## Felis catus Sulfurtransferase (A0ABI7XSF2)

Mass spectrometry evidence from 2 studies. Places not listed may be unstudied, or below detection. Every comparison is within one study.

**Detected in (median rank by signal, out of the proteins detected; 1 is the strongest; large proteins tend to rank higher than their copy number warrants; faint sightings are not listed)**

  brain: no. 520 of 1300 (1 study)
  renal medulla: no. 780 of 2400 (1 study)
  renal cortex: no. 830 of 2600 (1 study)